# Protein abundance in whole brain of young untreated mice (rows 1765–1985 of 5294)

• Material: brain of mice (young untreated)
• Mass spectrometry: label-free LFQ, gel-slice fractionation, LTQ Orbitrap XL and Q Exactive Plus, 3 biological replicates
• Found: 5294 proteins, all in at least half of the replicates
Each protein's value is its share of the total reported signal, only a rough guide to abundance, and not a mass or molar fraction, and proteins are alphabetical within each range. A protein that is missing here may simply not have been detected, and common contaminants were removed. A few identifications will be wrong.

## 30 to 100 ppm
• Abca3, Phospholipid-transporting ATPase ABCA3
• Abhd16a, Phosphatidylserine lipase ABHD16A
• Acap2, Arf-GAP with coiled-coil, ANK repeat and PH domain-containing protein 2
• Acox1, Peroxisomal acyl-coenzyme A oxidase 1
• Acyp2, Acylphosphatase-2
• Agfg1, Arf-GAP domain and FG repeat-containing protein 1
• Agpat3, 1-acyl-sn-glycerol-3-phosphate acyltransferase gamma
• Ahi1, Jouberin
• Amer2, APC membrane recruitment protein 2
• Ampd3, AMP deaminase 3
• Anxa3, Annexin A3
• Ap3s1, AP-3 complex subunit sigma-1
• Apba1, Amyloid-beta A4 precursor protein-binding family A member 1
• Apeh, Acylamino-acid-releasing enzyme
• Api5, Apoptosis inhibitor 5
• Aplp2, Amyloid beta precursor like protein 2
• Arf6, ADP-ribosylation factor 6
• Arhgap23, Rho GTPase-activating protein 23
• Asl, Argininosuccinate lyase
• Atg2b, Autophagy-related protein 2 homolog B
• Atg7, Ubiquitin-like modifier-activating enzyme ATG7
• Atl2, Atlastin-2
• Atox1, Copper transport protein ATOX1
• Bcap31, B-cell receptor-associated protein 31
• Bltp3b, Bridge-like lipid transfer protein family member 3B
• Bmpr2, Bone morphogenetic protein receptor type-2
• Bola1, BolA-like protein 1
• Brinp1, BMP/retinoic acid-inducible neural-specific protein 1
• Cacna1e, Voltage-dependent R-type calcium channel subunit alpha-1E
• Cad, Multifunctional protein CAD
• Camkk1, Calcium/calmodulin-dependent protein kinase kinase 1
• Carhsp1, Calcium-regulated heat stable protein 1
• Ccdc22, Coiled-coil domain-containing protein 22
• Ccdc93, Coiled-coil domain-containing protein 93
• Cd82, CD82 antigen
• Cdc42bpa, Serine/threonine-protein kinase MRCK alpha
• Cdv3, Protein CDV3
• Clptm1, Putative lipid scramblase CLPTM1
• Cluh, Clustered mitochondria protein homolog
• Clybl, Citramalyl-CoA lyase, mitochondrial
• Cmtr1, Cap-specific mRNA (nucleoside-2'-O-)-methyltransferase 1
• Cog1, Conserved oligomeric Golgi complex subunit 1
• Cox7c, Cytochrome c oxidase subunit 7C, mitochondrial
• Cpd, Carboxypeptidase D
• Cpne1, Copine-1
• Cpne4, Copine-4
• Cpt2, Carnitine O-palmitoyltransferase 2, mitochondrial
• Crkl, Crk-like protein
• Csnk2a2, Casein kinase II subunit alpha'
• Ctnna1, Catenin alpha-1
• Cygb, Cytoglobin
• Ddc, Aromatic-L-amino-acid decarboxylase
• Ddx17, Probable ATP-dependent RNA helicase DDX17
• Dennd5b, DENN domain-containing protein 5B
• Dgke, Diacylglycerol kinase epsilon
• Dgkg, Diacylglycerol kinase gamma
• Dhrs1, Dehydrogenase/reductase SDR family member 1
• Dnaja2, DnaJ homolog subfamily A member 2
• Dock1, Dedicator of cytokinesis protein 1
• Dop1a, Protein DOP1A
• Dtna, Dystrobrevin alpha
• Echdc1, Ethylmalonyl-CoA decarboxylase
• Ehd4, EH domain-containing protein 4
• Eif3e, Eukaryotic translation initiation factor 3 subunit E
• Eif3h, Eukaryotic translation initiation factor 3 subunit H
• Elfn2, Protein phosphatase 1 regulatory subunit 29
• Elmo1, Engulfment and cell motility protein 1
• Eml1, Echinoderm microtubule-associated protein-like 1
• Enoph1, Enolase-phosphatase E1
• Epn2, Epsin-2
• Eps15, Epidermal growth factor receptor substrate 15
• Erc1, ELKS/Rab6-interacting/CAST family member 1
• Ergic1, Endoplasmic reticulum-Golgi intermediate compartment protein 1
• Erlin2, Erlin-2
• Ewsr1, RNA-binding protein EWS
• Faah, Fatty-acid amide hydrolase 1
• Fam136a, Protein FAM136A
• Fam169a, Soluble lamin-associated protein of 75 kDa
• Fgf12, Fibroblast growth factor 12
• Fmnl1, Formin-like protein 1
• Fxyd6, FXYD domain-containing ion transport regulator 6
• Gabarapl1, Gamma-aminobutyric acid receptor-associated protein-like 1
• Gabbr1, Gamma-aminobutyric acid type B receptor subunit 1
• Gas7, Growth arrest-specific protein 7
• Gatd1, Glutamine amidotransferase-like class 1 domain-containing protein 1
• Gfm1, Elongation factor G, mitochondrial
• Gldc, Glycine dehydrogenase (decarboxylating), mitochondrial
• Gmppb, Mannose-1-phosphate guanylyltransferase catalytic subunit beta
• Golgb1, Golgin B1
• Gpc1, Glypican-1
• Gpsm1, G-protein-signaling modulator 1
• Gstm7, Glutathione S-transferase Mu 7
• Hdac2, Histone deacetylase 2
• Hdgf, Hepatoma-derived growth factor
• Hectd3, E3 ubiquitin-protein ligase HECTD3
• Hecw2, E3 ubiquitin-protein ligase HECW2
• Hnrnpul1, Heterogeneous nuclear ribonucleoprotein U-like protein 1
• Homer1, Homer protein homolog 1
• Idi1, Isopentenyl-diphosphate Delta-isomerase 1
• Impact, Protein IMPACT
• Itgav, Integrin alpha-V
• Itsn2, Intersectin-2
• Kcnd2, A-type voltage-gated potassium channel KCND2
• Kcnj10, ATP-sensitive inward rectifier potassium channel 10
• Kiaa1549, UPF0606 protein KIAA1549
• Kifap3, Kinesin-associated protein 3
• Kifbp, KIF-binding protein
• Lrpap1, Alpha-2-macroglobulin receptor-associated protein
• Lrrc4b, Leucine-rich repeat-containing protein 4B
• Lrrc8a, Volume-regulated anion channel subunit LRRC8A
• Lypla1, Acyl-protein thioesterase 1
• Man2c1, Alpha-mannosidase 2C1
• Mast1, Microtubule-associated serine/threonine-protein kinase 1
• Mat2b, Methionine adenosyltransferase 2 subunit beta
• Mms19, MMS19 nucleotide excision repair protein homolog
• Mogs, Mannosyl-oligosaccharide glucosidase
• Mpc2, Mitochondrial pyruvate carrier 2
• Mras, Ras-related protein M-Ras
• Mtap, S-methyl-5'-thioadenosine phosphorylase
• Mylk, Myosin light chain kinase, smooth muscle
• Nadk2, NAD kinase 2, mitochondrial
• Ndufaf2, NADH dehydrogenase [ubiquinone] 1 alpha subcomplex assembly factor 2
• Ndufb2, NADH dehydrogenase [ubiquinone] 1 beta subcomplex subunit 2, mitochondrial
• Ndufb7, NADH dehydrogenase [ubiquinone] 1 beta subcomplex subunit 7
• Ndufb9, NADH dehydrogenase [ubiquinone] 1 beta subcomplex subunit 9
• Ndufs7, NADH dehydrogenase [ubiquinone] iron-sulfur protein 7, mitochondrial
• Necab2, N-terminal EF-hand calcium-binding protein 2
• Nif3l1, NIF3-like protein 1
• Nit1, Deaminated glutathione amidase
• Nol3, Nucleolar protein 3
• Nomo1, BOS complex subunit NOMO1
• Nptxr, Neuronal pentraxin receptor
• Nudt11/Nudt10, Diphosphoinositol polyphosphate phosphohydrolase 3-beta
• Nudt2, Bis(5'-nucleosyl)-tetraphosphatase [asymmetrical]
• Pa2g4, Proliferation-associated protein 2G4
• Pafah1b3, Platelet-activating factor acetylhydrolase IB subunit alpha1
• Pank4, 4'-phosphopantetheine phosphatase
• Pcdh7, Protocadherin 7
• Pcdh9, Protocadherin 9
• Pdap1, 28 kDa heat- and acid-stable phosphoprotein
• Pde4b, Phosphodiesterase
• Pgrmc2, Membrane-associated progesterone receptor component 2
• Pik3c3, Phosphatidylinositol 3-kinase catalytic subunit type 3
• Pithd1, PITH domain-containing protein 1
• Pnp, Purine nucleoside phosphorylase
• Ppip5k1, Inositol hexakisphosphate and diphosphoinositol-pentakisphosphate kinase 1
• Ppp1r2, Protein phosphatase inhibitor 2
• Ppp2r5c, Serine/threonine-protein phosphatase 2A 56 kDa regulatory subunit gamma isoform
• Ppp6c, Serine/threonine-protein phosphatase 6 catalytic subunit
• Prmt5, Protein arginine N-methyltransferase 5
• Prrc2a, Protein PRRC2A
• Prune1, Exopolyphosphatase PRUNE1
• Ptp4a2, Protein tyrosine phosphatase type IVA 2
• Rab11fip5, Rab11 family-interacting protein 5
• Rab12, Ras-related protein Rab-12
• Rab31, Ras-related protein Rab-31
• Rab4a, Ras-related protein Rab-4A
• Ralgapa1, Ral GTPase-activating protein subunit alpha-1
• Rapgef4, Rap guanine nucleotide exchange factor 4
• Rasgrp2, RAS guanyl-releasing protein 2
• Rdh14, Retinol dehydrogenase 14
• Reep2, Receptor expression-enhancing protein 2
• Rhot1, Mitochondrial Rho GTPase 1
• Rims1, Regulating synaptic membrane exocytosis protein 1
• Rnf14, E3 ubiquitin-protein ligase RNF14
• Rnf20, E3 ubiquitin-protein ligase BRE1A
• Rnmt, mRNA cap guanine-N(7) methyltransferase
• Rpl21, Large ribosomal subunit protein eL21
• Rpl26, Large ribosomal subunit protein uL24
• Rpl9, Large ribosomal subunit protein uL6
• Rpn2, Dolichyl-diphosphooligosaccharide--protein glycosyltransferase subunit 2
• Rps15, Small ribosomal subunit protein uS19
• Rps27, Small ribosomal subunit protein eS27
• Rps6ka5, Ribosomal protein S6 kinase alpha-5
• S100b, Protein S100-B
• Sart3, Spliceosome associated factor 3, U4/U6 recycling protein
• Scrn3, Secernin-3
• Sec23ip, SEC23-interacting protein
• Sf3b2, Splicing factor 3B subunit 2
• Sfxn1, Sideroflexin-1
• Slc27a4, Long-chain fatty acid transport protein 4
• Slc2a13, Proton myo-inositol cotransporter
• Slc38a3, Sodium-coupled neutral amino acid transporter 3
• Slc9a1, Sodium/hydrogen exchanger 1
• Slmap, Sarcolemmal membrane-associated protein
• Smap2, Stromal membrane-associated protein 2
• Smarca4, SWI/SNF-related matrix-associated actin-dependent regulator of chromatin subfamily A member 4
• Smcr8, Guanine nucleotide exchange protein SMCR8
• Sncg, Gamma-synuclein
• Snrpd2, Small nuclear ribonucleoprotein Sm D2
• Snrpd3, Small nuclear ribonucleoprotein Sm D3
• Snx4, Sorting nexin-4
• Sorcs2, VPS10 domain-containing receptor SorCS2
• Sord, Sorbitol dehydrogenase
• Srp72, Signal recognition particle subunit SRP72
• Stk24, Serine/threonine-protein kinase 24
• Tagln2, Transgelin-2
• Tfam, Transcription factor A, mitochondrial
• Tomm34, Mitochondrial import receptor subunit TOM34
• Trappc5, Trafficking protein particle complex subunit 5
• Trappc8
• Trappc9, Trafficking protein particle complex subunit 9
• Trim32, E3 ubiquitin-protein ligase TRIM32
• Trnt1, CCA tRNA nucleotidyltransferase 1, mitochondrial
• Tsc1, Hamartin
• Tubgcp2, Gamma-tubulin complex component 2
• Txnrd2, Thioredoxin reductase 2, mitochondrial
• Uba5, Ubiquitin-like modifier-activating enzyme 5
• Ubap2l, Ubiquitin-associated protein 2-like
• Ube4a, Ubiquitin conjugation factor E4 A
• Ubqln1, Ubiquilin-1
• Usp4, Ubiquitin carboxyl-terminal hydrolase 4
• Usp8, Ubiquitin carboxyl-terminal hydrolase 8
• Utrn, Utrophin
• Vgf, Neurosecretory protein VGF
• Vps26a, Vacuolar protein sorting-associated protein 26A
• Wasf3, Actin-binding protein WASF3
• Washc2, WASH complex subunit 2
• Washc4, WASH complex subunit 4
• Wdr54, WD repeat-containing protein 54
• Wipf3, WAS/WASL-interacting protein family member 3